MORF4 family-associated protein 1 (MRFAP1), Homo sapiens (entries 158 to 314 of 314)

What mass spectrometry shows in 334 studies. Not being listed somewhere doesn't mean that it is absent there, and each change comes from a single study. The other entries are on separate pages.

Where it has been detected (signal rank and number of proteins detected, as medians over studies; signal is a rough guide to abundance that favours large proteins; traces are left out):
SK-MEL-28 cells | no. 6400 of 11000 (1 study)
ovarian tumor | no. 5900 of 8900 (1 study)
foreskin fibroblasts | no. 6000 of 9000 (1 study)
iPSC-derived macrophages | no. 6100 of 9100 (1 study)
head and neck squamous cell carcinoma tumor | no. 6300 of 9200 (1 study)

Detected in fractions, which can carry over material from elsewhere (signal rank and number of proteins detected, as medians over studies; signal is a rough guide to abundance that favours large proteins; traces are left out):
HL-60 cells, nucleus | no. 410 of 1900 (1 study)
HEK293 cells, nucleoplasm | no. 790 of 4000 (1 study)
BEAS-2B cells, nucleus | no. 940 of 3600 (1 study)

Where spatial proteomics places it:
nucleus | NCI-H1568 cells, NCI-H1975 cells, NCI-H2009 cells, NCI-H727 cells, Flp-In 293 cells, HEK293 cells

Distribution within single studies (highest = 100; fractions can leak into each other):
LCC2 cells 100, MCF7 cells 82, HCC1954 cells 76, HCC1937 cells 70, down to SK-BR-3 cells 41
MCF7 cells 100, T47D cells 84, CAL-51 cells 71, HCC38 cells 67, down to SUM149PT cells 53
HPB-ALL cells 100, CCRF-HSB-2 cells 60, Jurkat cells 46, A3 cells 37, down to PEER cells 16
HEK293T cells 100, CAL-33 cells 61, Jurkat cells 51, SK-N-AS cells 45
Huh7 cells 100, PH5CH hepatocytes 99, HLE cells 60, HLF cells 59, down to PLC/PRF/5 cells 17
LPS141 cells 100, SK-MEL-147 cells 74, NCI-H2030 cells 71, BLM cells 70, down to K562 cells 16
PH5CM-LTb1 cells 100, Huh7 cells 100, PH5CH cells 98, PH5CH-LTm cells 92, down to PLC/PRF/5 cells 17

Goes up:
gemcitabine (20 nM, 24 h) vs untreated [human A375 melanoma cells]: 1.5-fold (n=3)
NS1 G184R vs NS1 G184 virus (dsRNA-binding mutant, F103/M106 background) [human A549 cells]: quantified only in dsRBD mutant FM G184R (n=6)
STBD1 siRNA knockdown vs control siRNA [human clear cell renal cell carcinoma (ccRCC) cell line cells]: 1.8-fold (n=3)
Aurkine 18 (3 h) vs DMF vehicle [human EGI-1 extrahepatic cholangiocarcinoma cells]: 1.7-fold (n=6)
PFN1 overexpression vs empty vector [human NCI-H1299 lung adenocarcinoma cells]: 2.1-fold (n=3)
heat shock vs control [crude chromatin fraction of human HEK293 cells]: 2.2-fold (n=3)
heat shock followed by recovery vs control [crude chromatin fraction of human HEK293 cells]: 2.1-fold (n=3)
chronic heat stress 39 °C for 4 days vs 37 °C, Hsp90α knockout [human HEK293T cells]: 1.5-fold (n=3)
MG132 vs DMSO in complete medium [human HEK293T cells]: 5-fold (n=4)
MLN4924 vs DMSO in complete medium [human HEK293T cells]: 9.4-fold (n=4)
MG132 vs DMSO in cysteine-free medium [human HEK293T cells]: 3.5-fold (n=4)
MLN4924 vs DMSO in cysteine-free medium [human HEK293T cells]: 7-fold (n=4)
elesclomol with CuCl2 vs vehicle (DMSO) [human HT-1080 fibrosarcoma cells]: 2.1-fold (n=3)
8 uM Bortezomib (4 h) vs untreated, proliferative cells [human IMR90 lung fibroblasts]: 2.4-fold (n=4)
8 uM Bortezomib (4 h) vs untreated, senescent cells [human IMR90 lung fibroblasts]: 2.7-fold (n=4)
day 1 vs day 0 of neuronal differentiation [H9 human embryonic stem cells differentiating into induced neurons by NGN2 induction]: 1.6-fold (n=2)
iPSC 201B7 vs parental dermal fibroblasts [human induced pluripotent stem cells 201B7 vs human dermal fibroblasts HDF1388 in culture]: 5-fold (n=3)
chronic BRAF-inhibitor resistant vs parental, both DMSO-treated [human K029A melanoma cells]: 1.4-fold (n=3)
pitavastatin plus GGPP vs pitavastatin alone, in BRAF-inhibitor resistant cells [human K029A melanoma cells]: 1.8-fold (n=3)
long-term estrogen-deprived (LTED) vs parental, both serum-starved and unstimulated [human MCF7 breast cancer cells]: 2.8-fold (n=3)
long-term estrogen-deprived (LTED) cells in their own estrogen-free medium vs parental cells in normal medium [human MCF7 breast cancer cells]: 1.7-fold (n=3)
PS-341 (bortezomib, 24 h) vs untreated [naive T cells from human blood, rested in culture for 24 h]: quantified only in Naive PS-341 (n=3)
100 nM carfilzomib (4 h) vs DMSO [human OPM2 multiple myeloma cells]: 1.8-fold (n=3)
3 nM carfilzomib (16 h) vs DMSO [human OPM2 multiple myeloma cells]: 2.5-fold (n=3)
VZV infection (48 h) vs uninfected [human SK-N-BE2 neuroblastoma cells]: 1.6-fold (n=12)
VZV infection (22 h) vs uninfected [human SK-N-BE2 neuroblastoma cells]: 2.3-fold (n=4)
VZV infection (30 h) vs uninfected [human SK-N-BE2 neuroblastoma cells]: 2.2-fold (n=4)
temozolomide for 21 days vs untreated [human U251 glioblastoma cells under continuous temozolomide treatment]: 1.8-fold (n=5)
1 nM R1881 for 14 h vs DMSO [human VCaP prostate cancer cells after 2 days in hormone-deprived medium]: 1.5-fold (n=3)

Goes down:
long-term zinc treatment vs untreated [human 22Rv1 prostate cancer cells]: 1.8-fold (n=3)
vemurafenib (24 h) vs untreated [human A375 melanoma cells]: 1.5-fold (n=3)
riboflavin-deficient vs 1 µM riboflavin medium, 144 h [human A375 melanoma cells]: 1.6-fold (n=5)
gefitinib (48 h) vs untreated, both with BCL6 siRNA [human A431 epidermoid carcinoma cells]: 1.3-fold (n=3)
A. baumannii outer membrane vesicles (100 μg/ml, 3 h) vs PBS [human A549 lung epithelial cells]: 4.8-fold (n=5)
4 Gy ionizing radiation vs unirradiated, both control siRNA [human A549 lung carcinoma cells]: 1.8-fold (n=3)
4 Gy ionizing radiation vs unirradiated, both PRDX6 knockdown [human A549 lung carcinoma cells]: 1.7-fold (n=3)
SARS-CoV-2 infection (24 h) vs mock [human A549-ACE2 cells]: 2-fold (n=4)
SARS-CoV-2 infection (24 h) vs uninfected [human A549-ACE2 cells]: 2-fold (n=2)
ancestral SARS-CoV-2 (3 days) vs UV-inactivated ancestral virus [human Calu-3 lung adenocarcinoma cells]: 1.4-fold (n=3)
ancestral SARS-CoV-2 (3 days) vs not infected [human Calu-3 lung adenocarcinoma cells]: 1.4-fold (n=3)
alpha variant SARS-CoV-2 (3 days) vs not infected [human Calu-3 lung adenocarcinoma cells]: 1.4-fold (n=3)
17-AAG vs DMSO, in CHIP knockout cells [human cultured cell line]: 1.9-fold (n=3)
Torin vs DMSO [cultured human cells (FamC set)]: 1.5-fold (n=4)
Torin plus ATR inhibitor vs Torin alone [cultured human cells (FamB set)]: 1.4-fold (n=4)
cysteine vs untreated [human cultured cells]: 1.9-fold (n=3)
100 µM vemurafenib vs DMSO control (1 h) [cultured human dermal microvascular endothelial cells from foreskin]: 1.8-fold (n=3)
embryoid bodies vs iPSCs [embryoid bodies differentiated from human hi12 iPSCs vs human hi12 induced pluripotent stem cells]: 1.4-fold (n=3)
embryoid body differentiation vs undifferentiated stem cells [embryoid bodies differentiated from human H9 embryonic stem cells vs human H9 embryonic stem cells]: 1.5-fold (n=3)
embryoid body differentiation vs undifferentiated stem cells [embryoid bodies differentiated from human HS980 embryonic stem cells vs human HS980 embryonic stem cells]: 2-fold (n=3)
doxycycline-induced EWSR1-FLI1 knockdown vs untreated [human EW-22 Ewing sarcoma cells with doxycycline-inducible EWSR1-FLI1 shRNA]: 2.9-fold (n=3)
gefitinib-resistant HCC827/GR vs parental HCC827 [human HCC827 lung adenocarcinoma cells]: 3.9-fold (n=3)
BI03058451 (1 µM, 24 h) vs DMSO [human HEK293 cells]: 3.9-fold (n=3)
cycloheximide (100 µg/ml, 24 h) vs DMSO [human HEK293 cells]: 3.4-fold (n=3)
CC-885 (1 µM, 24 h) vs DMSO [human HEK293 cells]: 3.1-fold (n=3)
DMAC1 knockout vs wild type [human HEK293T cells]: 5.2-fold (n=3)
NDUFA8 knockout vs wild type [human HEK293T cells]: 1.9-fold (n=3)
NDUFAF4 knockout vs wild type [human HEK293T cells]: 1.7-fold (n=3)
NDUFB3 knockout vs wild type [human HEK293T cells]: 2.1-fold (n=3); this study has 2 more such comparisons
10-fold excess cysteine vs complete medium (24 h) [human HEK293T cells]: 2.6-fold (n=4)
MARCHF6 knockout vs non-targeting control [human HEK293T cells]: 1.4-fold (n=3)
14 days on 2D polystyrene vs day 0 [CD34-positive hematopoietic stem cells from mobilized peripheral blood of healthy donors, expanded in vitro]: 2.5-fold (n=4)
14 days on 3D PDMS scaffolds vs day 0 [CD34-positive hematopoietic stem cells from mobilized peripheral blood of healthy donors, expanded in vitro]: 2.1-fold (n=4)
diclofenac plus interleukin-6 vs interleukin-6 alone [human HepG2 hepatoma cells]: 2.4-fold (n=3)
acetaminophen vs DMSO vehicle [human HepG2 hepatoma cells]: 3.7-fold (n=3)
diclofenac vs DMSO vehicle [human HepG2 hepatoma cells]: 4.8-fold (n=3)
vaccinia virus 8 h vs 18 h mock [human HFFF-TERT fibroblasts]: 1.7-fold (n=3)
vaccinia virus 18 h vs 18 h mock [human HFFF-TERT fibroblasts]: 3.1-fold (n=3)
venetoclax-azacitidine resistant subline vs parental [human HL-60 acute myeloid leukemia cells]: 1.7-fold (n=4)
narciclasine (24 h) vs DMSO [human HMC3 microglial cells]: 1.8-fold (n=3)
Torin2 (24 h) vs DMSO [human HMC3 microglial cells]: 1.6-fold (n=3)
RSL3 vs vehicle (DMSO) [human HT-1080 fibrosarcoma cells]: 1.3-fold (n=3)
PHD2 and GSTP1 double knockout vs control [human HT29 colorectal cancer cells]: 1.6-fold (n=3)
MERS-CoV infection (24 h) vs mock [human Huh7 hepatoma cells]: 3.2-fold (n=3)
Zika virus infection vs mock, in empty-vector control cells [human Huh7.5 hepatoma cells transduced with lentivirus]: quantified only in control mock (n=4)
replicative senescent vs proliferative, both ATP-supplemented [NP-40-soluble fraction of human IMR90 lung fibroblasts]: 1.9-fold (n=4)
DMAG-17 (3 days) vs untreated [proliferative early-passage human IMR90 lung fibroblasts]: 1.7-fold (n=3)
serum starvation (0.01% FBS, 1 day) vs complete medium [proliferative early-passage human IMR90 lung fibroblasts]: 2.5-fold (n=3)
induced hepatocytes vs iPSCs, both control [induced hepatocytes differentiated from human iPSCs in culture vs human induced pluripotent stem cells]: 3.5-fold (n=5)
Ngn2-induced neurons (18 days) vs hiPSCs [human hiPSC-derived Ngn2-induced neurons vs human hiPSCs]: 8.1-fold (n=2)
day 4 vs day 0 of neuronal differentiation [H9 human embryonic stem cells differentiating into induced neurons by NGN2 induction]: 1.4-fold (n=2)
day 6 vs day 0 of neuronal differentiation [H9 human embryonic stem cells differentiating into induced neurons by NGN2 induction]: 1.4-fold (n=2)
day 8 vs day 0 of neuronal differentiation [H9 human embryonic stem cells differentiating into induced neurons by NGN2 induction]: 1.4-fold (n=2)
day 10 vs day 0 of neuronal differentiation [H9 human embryonic stem cells differentiating into induced neurons by NGN2 induction]: 1.5-fold (n=2)
day 12 vs day 0 of neuronal differentiation [H9 human embryonic stem cells differentiating into induced neurons by NGN2 induction]: 1.6-fold (n=2)
day 7 of neuronal induction vs undifferentiated iPSCs [human iPSC-derived cells carrying doxycycline-inducible NGN2, cultured feeder-free]: 5.3-fold (n=3)
day 14 of neuronal induction vs undifferentiated iPSCs [human iPSC-derived cells carrying doxycycline-inducible NGN2, cultured feeder-free]: 5.5-fold (n=3)
day 60 vs day 5 of maturation, wild type [human iPSC-derived cardiomyocytes]: 5.8-fold (n=3)
day 60 vs day 5 of maturation, cTnC D65A mutant [human iPSC-derived cardiomyocytes]: 9.1-fold (n=3)
day 17 of differentiation vs day 0 [human induced pluripotent stem cells differentiated into keratinocytes in culture]: quantified only in Day 0 (n=5)
day 5 vs day 0 of doxycycline-induced NGN3 differentiation [human NGN3-inducible iPSC-derived neurons (NGN3m line) differentiated in culture]: 2.6-fold (n=3)
day 5 vs day 3 of doxycycline-induced NGN3 differentiation [human NGN3-inducible iPSC-derived neurons (NGN3m line) differentiated in culture]: 2.1-fold (n=3)
day 7 of differentiation vs day 0 iPSCs [human Ff-I01 iPSCs differentiated into hepatocyte-like cells in 2D culture]: 1.7-fold (n=3)
day 9 of differentiation vs day 0 iPSCs [human Ff-I01 iPSCs differentiated into hepatocyte-like cells in 2D culture]: 1.6-fold (n=3)
day 11 of differentiation vs day 0 iPSCs [human Ff-I01 iPSCs differentiated into hepatocyte-like cells in 2D culture]: 2.6-fold (n=3)
day 13 of differentiation vs day 0 iPSCs [human Ff-I01 iPSCs differentiated into hepatocyte-like cells in 2D culture]: 3.7-fold (n=3); this study has 2 more such comparisons
pitavastatin (24 h) vs DMSO, in BRAF-inhibitor resistant cells [human K029A melanoma cells]: 1.5-fold (n=3)
pitavastatin (24 h) vs DMSO, in LacZ-expressing cells [chronically BRAF-inhibitor adapted human K029A melanoma cells]: 1.6-fold (n=3)
10-fold excess cysteine vs complete medium (24 h) [human K562 cells]: 1.8-fold (n=4)
compound T (48 h) vs DMSO [human LNCaP cells]: 16-fold (n=3)
day 15 of differentiation vs day 0, wild type [human LUHMES cells differentiated towards neurons in culture]: 5.9-fold (n=3)
CD44 siRNA knockdown vs control [human MDA-MB-231 breast cancer cells]: 1.5-fold (n=3)
palbociclib (7 days) vs DMSO, in serum-containing medium [human MDA-MB-231 breast cancer cells]: 2.7-fold (n=2)
palbociclib (7 days) vs DMSO, serum-free medium for the last 24 h [human MDA-MB-231 breast cancer cells]: 2-fold (n=3)
doxycycline-induced EWSR1-FLI1 knockdown vs untreated [human MHH-ES-1 Ewing sarcoma cells with doxycycline-inducible EWSR1-FLI1 shRNA]: 2.3-fold (n=3)
JPH203 vs untreated [human MIA PaCa-2 pancreatic cancer cells]: 1.7-fold (n=3)
palbociclib (24 h) vs DMSO [human MM.1S multiple myeloma cells]: 1.4-fold (n=2)
YKL-06-102 (24 h) vs DMSO [human MM.1S multiple myeloma cells]: 1.4-fold (n=2)
dexamethasone plus spironolactone 10 µM vs solvent control [human MM1.S multiple myeloma cells]: 2-fold (n=4)
E14 (1 µM, 18 h) vs DMSO [human MM.1S multiple myeloma cells]: 3.9-fold (n=4)
IFN-γ (24 h) vs no IFN-γ, both with negative control siRNA [human NCI-H1944 lung adenocarcinoma cells]: 1.4-fold (n=3)
IFN-γ (48 h) vs no IFN-γ, both with negative control siRNA [human NCI-H1944 lung adenocarcinoma cells]: 1.3-fold (n=3)
IFN-γ (24 h) vs no IFN-γ, both with PTP4A1 siRNA [human NCI-H1944 lung adenocarcinoma cells]: 2.1-fold (n=3)
IFN-γ (48 h) vs no IFN-γ, both with PTP4A1 siRNA [human NCI-H1944 lung adenocarcinoma cells]: 1.6-fold (n=3)
compound T (48 h) vs DMSO [human NCI-H660 cells]: 1.9-fold (n=3)
BCL2 inhibitor (72 h) vs DMSO [human high-grade serous ovarian cancer cells]: quantified only in DMSO (n=3)
vvDD-IL2 vaccinia virus infection vs mock [human PANC-1 pancreatic carcinoma cells]: 1.6-fold (n=4)
day 59 duct-like organoids vs day 13 pancreatic progenitors [pancreatic cells differentiated in vitro from human embryonic stem cell line HUES8]: 1.4-fold (n=3)
5 uM brequinar (24 h) vs DMSO [human PaTu-8988T pancreatic cancer cells]: 1.3-fold (n=3)
compound T (48 h) vs DMSO [human PC3 cells]: 6.9-fold (n=3)
β-boswellic acid (50 µM, 48 h) vs untreated [human PC-3 prostate cancer cells]: 1.6-fold (n=3)
diclofenac (6 h) vs untreated [primary human hepatocytes in culture]: 3.3-fold (n=3)
day 3 vs day 0 of neuronal induction, 2D culture [human ReNcell neural stem cells differentiated into neurons]: 2.6-fold (n=2)
day 8 vs day 0 of neuronal induction, 2D culture [human ReNcell neural stem cells differentiated into neurons]: 2.3-fold (n=2)
day 18 vs day 0 of neuronal induction, 2D culture [human ReNcell neural stem cells differentiated into neurons]: 2.8-fold (n=2)
KSFM vs MEM culture medium in RWPE-1 cells [human RWPE-1 benign prostate epithelial cells]: 1.6-fold (n=3)
retinoic acid then retinoic acid plus TPA in 10% FBS for 6 days vs undifferentiated [human SH-SY5Y neuroblastoma cells]: 1.8-fold (n=3)
differentiation for 10 days vs undifferentiated, wild type [human SH-SY5Y neuroblastoma cells]: 2.2-fold (n=3)
SW620 vs SW480 cells [human SW620 colorectal adenocarcinoma cells vs human SW480 colorectal adenocarcinoma cells]: 1.8-fold (n=3)
2% DMSO vs N2B27 medium without DMSO [human naive pluripotent stem cells differentiated in 2D culture toward trophectoderm]: 1.9-fold
temozolomide for 6 days vs untreated [human U251 glioblastoma cells under continuous temozolomide treatment]: 4.2-fold (n=5)
temozolomide for 10 days vs untreated [human U251 glioblastoma cells under continuous temozolomide treatment]: 1.9-fold (n=5)
Nutlin-3a (24 h) vs DMSO, in parental cells [human U2OS osteosarcoma cells]: 1.6-fold (n=10)
Nutlin-3a (24 h) vs DMSO, in RFX7 knock-out cells [human U2OS osteosarcoma cells]: 1.6-fold (n=10)

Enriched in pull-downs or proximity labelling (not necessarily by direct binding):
nucleosome pull-down vs empty beads [streptavidin-bead pull-downs from human HEK293T cell lysate]: quantified only in nucleosome (n=3)
chromatosome (unmodified H1.2) pull-down vs empty beads [streptavidin-bead pull-downs from human HEK293T cell lysate]: quantified only in chromatosome unmodified (n=3)
FLAG-MRG15 wild type pull-down vs empty vector, no UV [anti-FLAG pull-downs from human U2OS cells overexpressing N-terminally FLAG-tagged constructs]: quantified only in WT no UV (n=2)

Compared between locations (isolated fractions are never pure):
nucleus vs cytoplasm in mock-infected cells [Homo sapiens cultured cells]: 3.9-fold higher (n=4)
immortalized HCMEC/D3 cells vs primary HBMVEC [Homo sapiens]: 1.8-fold higher (n=3)
HepG2 cells vs PH5CH hepatocytes [Homo sapiens]: 2.8-fold lower (n=3)
HLE cells vs PH5CH hepatocytes [Homo sapiens]: 1.7-fold lower (n=3)
PC3 vs 22RV1 cells, both vehicle controls in full medium [Homo sapiens]: 6.5-fold lower (n=2)